# Mus musculus Vapa, Vesicle-associated membrane protein-associated protein A [Q9WV55] (entries 1 to 261 of 522)

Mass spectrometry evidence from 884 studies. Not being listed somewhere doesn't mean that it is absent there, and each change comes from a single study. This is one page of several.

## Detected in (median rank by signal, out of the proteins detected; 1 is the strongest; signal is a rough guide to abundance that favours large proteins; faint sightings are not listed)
• germinal vesicle oocytes: #100 of 3800 (2 studies, 66 to 140)
• late 2-cell embryo: #140 of 5200 (2 studies, 130 to 150)
• hepatoma cells: #180 of 8600 (1 study)
• late 1-cell embryo: #150 of 5200 (2 studies, 140 to 160)
• cultured hippocampal neurons: #140 of 4400 (1 study)
• round spermatids: #190 of 6100 (2 studies, 160 to 220)
• full-grown oocytes: #140 of 3200 (2 studies, 110 to 170)
• pancreatic cancer cells: #220 of 7100 (1 study)
• oocytes and preimplantation embryos: #140 of 2600 (1 study)
• MII oocytes: #170 of 3800 (4 studies, 130 to 220)
• testis: #200 of 4800 (10 studies, middle half 150 to 310)
• gastric epithelial cells: #200 of 4400 (1 study)
• Neuro-2a cells: #210 of 5200 (4 studies, 74 to 280)
• 2-cell embryo: #140 of 1800 (2 studies, 120 to 150)
• midbrain: #230 of 5100 (1 study)
• 1-cell embryo: #150 of 2000 (2 studies)
• cortico-hippocampal neurons: #210 of 3800 (1 study)
• colon epithelial cells: #250 of 4700 (5 studies, 170 to 1500)
• Hoxb8 progenitor cells: #250 of 4800 (1 study)
• granulosa cells: #210 of 3200 (1 study)
• primary myoblasts: #270 of 5000 (2 studies, 220 to 320)
• femur: #300 of 6200 (1 study)
• hematopoietic progenitor cells: #320 of 6600 (1 study)
• gonadal white adipocytes: #350 of 7600 (1 study)
• metaphase II oocytes: #160 of 1600 (1 study)
• hippocampal neurons: #350 of 7300 (2 studies, 320 to 380)
• intestinal epithelial cells: #350 of 7300 (1 study)
• splenic red pulp macrophages: #330 of 6400 (1 study)
• GT1-7 cells: #250 of 3700 (1 study)
• 4-cell embryo: #170 of 1700 (4 studies, 130 to 350)
• BMA3.1A7 cells: #310 of 5500 (1 study)
• pluripotent stem cells: #350 of 7000 (1 study)
• pancreatic epithelial cells: #310 of 5400 (1 study)
• EpH4 cells: #180 of 1800 (1 study)
• forearm bone: #350 of 6400 (1 study)
• pancreatic cancer organoids: #310 of 5100 (1 study)
• distal colon: #340 of 6000 (1 study)
• oocytes: #200 of 2000 (8 studies, middle half 160 to 210)
• pulmonary artery smooth muscle cells: #210 of 2200 (1 study)
• liver-recruited macrophages: #300 of 4600 (1 study)
• small intestine epithelium: #290 of 4200 (2 studies, 200 to 390)
• spermatocytes: #380 of 7000 (1 study)
• E0771 cells: #350 of 6000 (1 study)
• pelvis: #350 of 6100 (1 study)
• cerebral microvessels: #220 of 2300 (1 study)
• MIN6 cells: #350 of 5600 (2 studies, 310 to 390)
• C2C12 myotubes: #280 of 3700 (4 studies, 110 to 420)
• BV-2 cells: #360 of 6000 (5 studies, 190 to 500)
• embryonic cerebral cortex: #370 of 6200 (2 studies, 330 to 410)
• proximal colon: #360 of 5900 (1 study)
• cultured microglia: #400 of 7000 (1 study)
• neural retina: #380 of 6200 (2 studies, 190 to 580)
• brainstem: #350 of 5000 (2 studies, 260 to 440)
• T cells: #380 of 6100 (3 studies, 340 to 920)
• spinal cord stem cell cultures: #350 of 4900 (1 study)
• lung fibroblasts: #450 of 7100 (1 study)
• extensor digitorum longus muscle: #310 of 3400 (2 studies, 300 to 330)
• J774A.1 cells: #300 of 3200 (2 studies, 200 to 400)
• ovary: #450 of 6900 (2 studies, 450 to 460)
• Y1 cells: #320 of 3400 (1 study)
• alveolar type 2 cells: #340 of 3700 (1 study)
• embryo: #410 of 5400 (2 studies, 180 to 640)
• intestinal organoids: #380 of 4600 (3 studies, 350 to 620)
• striatum: #380 of 4700 (11 studies, middle half 350 to 470)
• neural stem cells: #360 of 4000 (3 studies, 290 to 850)
• spermatogonia: #440 of 5900 (2 studies, 420 to 460)
• frontal cortex: #370 of 4200 (3 studies, 290 to 640)
• blood progenitor cells: #520 of 8300 (1 study)
• bone marrow monocytes: #360 of 4100 (1 study)
• Paneth cells (Mus musculus with Salmonella enterica): #390 of 4600 (1 study)
• CGR8 cells: #450 of 6000 (1 study)
• prefrontal cortex: #440 of 5600 (4 studies, 240 to 540)
• immortalized bone marrow-derived macrophages: #400 of 4400 (5 studies, 180 to 1900)
• 8-cell embryo: #260 of 1900 (4 studies, 190 to 320)
• primary neurons: #430 of 5000 (2 studies, 360 to 500)
• pancreatic islets: #450 of 5500 (7 studies, 140 to 660)
• Paneth cells: #410 of 4600 (1 study)
• colon epithelium (Mus musculus with Citrobacter rodentium): #490 of 6300 (1 study)
• renal proximal tubule cells: #280 of 2000 (1 study)
• quadriceps muscle: #350 of 3100 (3 studies, 300 to 520)
• LLC cells: #460 of 5500 (1 study)
• AML cells: #470 of 5600 (1 study)
• fibroblasts: #500 of 6400 (2 studies, 470 to 540)
• lung tumor: #450 of 5000 (2 studies, 310 to 580)
• cerebral cortex: #420 of 4400 (16 studies, middle half 340 to 610)
• blastocyst: #410 of 4200 (5 studies, 330 to 500)
• RIL-175 cells: #280 of 1900 (1 study)
• NIH-3T3 cells: #450 of 4900 (7 studies, 280 to 710)
• LM3 cells: #490 of 5800 (1 study)
• intestine: #500 of 6000 (4 studies, 200 to 800)
• primary hepatocytes: #460 of 4900 (2 studies, 450 to 470)
• gastrocnemius muscle: #350 of 2700 (7 studies, 220 to 530)
• Hoxb8-derived macrophages: #480 of 5100 (2 studies, 360 to 590)
• skeletal muscle: #380 of 3200 (16 studies, middle half 320 to 550)
• B16 cells: #500 of 5600 (1 study)
• muscle-tendon junction: #390 of 3400 (1 study)
• MutuDC cells: #540 of 6400 (1 study)
• MEF cells: #490 of 5100 (1 study)
• lineage-negative bone marrow cells: #430 of 4000 (1 study)
• IMG microglial cells: #600 of 7700 (2 studies, 470 to 740)
• osteoclasts: #400 of 3400 (1 study)
• macrophages: #510 of 5500 (2 studies, 400 to 620)
• morula: #340 of 2400 (4 studies, 160 to 620)
• adipose tissue: #560 of 6500 (1 study)
• cortical thymic epithelial cells: #380 of 2900 (1 study)
• cortical neurons: #490 of 4900 (9 studies, middle half 210 to 530)
• mixed forebrain culture: #410 of 3300 (1 study)
• retina: #440 of 3800 (14 studies, middle half 360 to 610)
• marginal zone B cells: #500 of 4900 (1 study)
• hypothalamus: #450 of 3900 (9 studies, middle half 340 to 550)
• splenic marginal zone B cells: #500 of 4900 (1 study)
• gastruloids: #520 of 5000 (1 study)
• blood basophils: #440 of 3700 (1 study)
• bone marrow-derived dendritic cells: #390 of 2900 (2 studies, 380 to 410)
• jejunum: #490 of 4500 (4 studies, 400 to 740)
• mini-oocytes: #570 of 6000 (1 study)
• brain: #490 of 4400 (48 studies, middle half 420 to 730)
• dentate gyrus granule cell layer: #450 of 3700 (1 study)
• corpus callosum: #530 of 5100 (2 studies, 360 to 700)
• embryonic fibroblasts: #520 of 4800 (26 studies, middle half 430 to 730)
• hippocampal CA pyramidal cell layer: #460 of 3800 (1 study)
• small intestine: #580 of 6000 (2 studies, 550 to 610)
• lacrimal gland: #290 of 1500 (1 study)
• skeletal muscle fibers: #290 of 1500 (3 studies, 93 to 300)
• spleen B cells: #580 of 5900 (2 studies, 480 to 680)
• hippocampus: #480 of 4100 (48 studies, middle half 360 to 610)
• calvarial osteoblasts: #530 of 4800 (1 study)
• mast cells: #620 of 6600 (1 study)
• bone marrow inflammatory monocytes: #620 of 6700 (1 study)
• pericytes: #540 of 5000 (1 study)
• diaphragm: #600 of 6100 (1 study)
• leukemia stem cells: #600 of 6100 (2 studies, 560 to 640)
• tibialis anterior muscle: #340 of 1900 (4 studies, 160 to 420)
• muscle stem cells: #590 of 5900 (2 studies, 500 to 690)
• embryonic stem cells: #550 of 4900 (26 studies, middle half 460 to 710)
• cancer-associated fibroblasts: #590 of 5500 (1 study)
• microglia: #590 of 5600 (10 studies, middle half 270 to 730)
• Hoxb8-derived neutrophils: #500 of 3900 (1 study)
• hepatocytes: #580 of 5300 (4 studies, 330 to 960)
• calvaria: #540 of 4600 (1 study)
• medial prefrontal cortex: #400 of 2400 (1 study)
• cortex: #410 of 2500 (5 studies, 250 to 780)
• cerebellum: #480 of 3500 (12 studies, middle half 360 to 580)
• superior mesenteric artery: #400 of 2400 (1 study)
• spinal cord macrophages: #750 of 8400 (1 study)
• soleus muscle: #480 of 3500 (8 studies, middle half 400 to 660)
• skin fibroblasts: #600 of 5400 (1 study)
• small cell lung cancer cells: #620 of 5700 (1 study)
• right ventricle: #570 of 4800 (4 studies, 320 to 990)
• cecal submucosal edema: #380 of 2100 (1 study)
• aorta: #500 of 3600 (5 studies, 360 to 840)
• RAW264.7 cells: #590 of 4900 (5 studies, 390 to 660)
• epididymal white adipose tissue: #590 of 4800 (5 studies, 200 to 860)
• forebrain: #590 of 4700 (2 studies, 570 to 600)
• ileum: #520 of 3600 (2 studies, 350 to 690)
• bone marrow neutrophils: #550 of 4000 (3 studies, 240 to 970)
• lung adenocarcinoma cells: #640 of 5500 (1 study)
• liver sinusoidal endothelial cells: #700 of 6500 (1 study)
• retinal progenitor cells: #600 of 4700 (1 study)
• CLU177 cells: #560 of 4100 (1 study)
• peritoneal macrophages: #730 of 6800 (1 study)
• head: #680 of 5800 (1 study)
• lymph node T cells: #740 of 7000 (1 study)
• synovial fluid cells: #500 of 3100 (1 study)
• sciatic nerve: #660 of 5500 (4 studies, 330 to 850)
• muscle: #540 of 3500 (3 studies, 400 to 620)
• preosteoclasts: #690 of 5600 (1 study)
• stomach: #810 of 7700 (3 studies, 720 to 1000)
• cardiac outflow tract: #730 of 6200 (1 study)
• sperm: #600 of 4200 (3 studies, 500 to 1000)
• lung: #660 of 5000 (21 studies, middle half 520 to 900)
• NSC-34 cells: #740 of 6300 (1 study)
• Pfa1 embryonic fibroblasts: #410 of 1900 (1 study)
• bone marrow-derived dendritic cells (Mus musculus with Murine coronavirus): #480 of 2600 (1 study)
• brain endothelial cells: #630 of 4300 (5 studies, 470 to 700)
• lymph node fibroblastic reticular cells: #500 of 2800 (1 study)
• CD8+ T cells: #770 of 6500 (14 studies, middle half 700 to 960)
• thalamus: #690 of 5200 (2 studies)
• ventral tegmental area: #550 of 3200 (1 study)
• immortalized macrophages: #570 of 3400 (2 studies, 540 to 610)
• right atrium: #730 of 5500 (2 studies, 600 to 850)
• prostate: #540 of 3100 (2 studies, 520 to 570)
• Ba/F3 cells: #690 of 4900 (3 studies, 340 to 880)
• colon enterocytes: #380 of 1500 (1 study)
• large intestine: #840 of 7300 (1 study)
• natural killer cells: #670 of 4600 (2 studies, 490 to 850)
• flexor digitorum brevis muscle: #400 of 1700 (1 study)
• left ventricle: #700 of 4700 (6 studies, 320 to 940)
• cortical neurons (Mus musculus with West Nile virus): #710 of 4800 (1 study)
• pancreas: #710 of 4800 (4 studies, 460 to 790)
• olfactory bulb: #620 of 3600 (3 studies, 290 to 980)
• naive CD8+ T cells: #710 of 4700 (2 studies, 470 to 950)
• left atrium: #750 of 5300 (2 studies, 600 to 910)
• rectus femoris muscle: #540 of 2700 (1 study)
• heart left ventricle: #560 of 2900 (7 studies, 450 to 1600)
• glomeruli: #1000 of 9700 (1 study)
• lens: #580 of 3100 (2 studies, 470 to 690)
• spinal cord neural stem cells: #780 of 5400 (1 study)
• Th17 cells: #720 of 4600 (2 studies, 620 to 820)
• bone marrow-derived macrophages: #640 of 3600 (13 studies, middle half 520 to 740)
• embryo head: #920 of 7400 (1 study)
• TtT/GF cells: #480 of 2000 (1 study)
• colon absorptive progenitor cells: #440 of 1600 (1 study)
• C2C12 cells: #850 of 6100 (2 studies, 810 to 890)
• bone marrow pro/pre-B cells: #710 of 4200 (1 study)
• spleen: #860 of 6100 (13 studies, middle half 670 to 1200)
• gonadal adipose tissue: #880 of 6400 (1 study)
• B cells: #860 of 6000 (3 studies, 580 to 1800)
• posterior presomitic mesoderm: #960 of 7400 (1 study)
• thymus: #990 of 7800 (3 studies, 870 to 1200)
• colon (Mus musculus with Citrobacter rodentium): #780 of 4700 (1 study)
• kidney medullary cells: #730 of 4200 (1 study)
• astrocytes: #930 of 6800 (2 studies, 400 to 1500)
• KP-1 cells: #680 of 3600 (1 study)
• anterior presomitic mesoderm: #990 of 7500 (1 study)
• brown adipose tissue: #780 of 4500 (10 studies, middle half 690 to 840)
• liver: #780 of 4500 (94 studies, middle half 590 to 1000)
• J774A.1 cells (Mus musculus with Mycobacterium smegmatis): #230 of 390 (1 study)
• subcutaneous white adipose tissue: #910 of 6100 (3 studies, 870 to 1000)
• B16-F10 cells: #1000 of 7400 (1 study)
• kidney glomerulus: #1100 of 8800 (1 study)
• suprachiasmatic nucleus: #460 of 1500 (1 study)
• neuroblastoma tumor: #1100 of 8200 (2 studies, 340 to 1800)
• MPC3 cells: #600 of 2500 (1 study)
• trachea: #430 of 1300 (1 study)
• cortical cultures: #630 of 2700 (2 studies, 450 to 810)
• spinal cord: #700 of 3300 (5 studies, 390 to 1000)
• cecum: #800 of 4200 (1 study)
• somites: #1100 of 7500 (1 study)
• cortical cultures (Mus musculus with Human alphaherpesvirus 1): #790 of 4100 (1 study)
• motor cortex: #560 of 2100 (1 study)
• aortic root: #610 of 2400 (1 study)
• 3T3-L1 adipocytes: #680 of 3000 (1 study)
• bone marrow: #830 of 4400 (4 studies, 290 to 1000)
• Hepa 1-6 cells: #980 of 6100 (2 studies, 820 to 1100)
• Purkinje cells: #650 of 2600 (1 study)
• circle of Willis: #810 of 4000 (1 study)
• glomerular endothelial cells: #820 of 4000 (1 study)
• colon crypt stem cells: #520 of 1600 (1 study)
• CD4+ T cells: #1000 of 6100 (9 studies, middle half 900 to 1200)
• heart: #780 of 3600 (33 studies, middle half 520 to 960)
• tendon: #710 of 3000 (2 studies, 620 to 800)
• heart infarct border zone: #710 of 2900 (1 study)
• Hoxb8-FL cells: #680 of 2600 (1 study)
• bone marrow-derived macrophages (Mus musculus with Mycobacterium avium): #610 of 2100 (1 study)
• peritoneal exudate cells: #920 of 4700 (1 study)
• kidney: #950 of 5100 (27 studies, middle half 690 to 1300)
• rod photoreceptors: #430 of 1100 (1 study)
• Pfa1 cells: #860 of 4100 (1 study)
• cortical astrocytes: #840 of 3900 (2 studies, 750 to 940)
• preCFU-E bone marrow progenitors: #900 of 4400 (1 study)
• KPK cells: #830 of 3700 (1 study)
• RAW264.7 cells (Mus musculus with Streptococcus suis): #730 of 2800 (1 study)
• cytotoxic T cells: #1100 of 6600 (5 studies, 990 to 1300)
• subcutaneous adipose tissue: #1100 of 6200 (2 studies, 640 to 1600)
• peritoneal mast cells: #960 of 4700 (1 study)
• aortic arch: #580 of 1700 (1 study)
• forebrain excitatory neurons: #980 of 4700 (1 study)
• cone photoreceptors: #480 of 1100 (1 study)
• bEnd.3 cells: #1100 of 5300 (2 studies, 840 to 1300)
• forepaw: #850 of 3500 (1 study)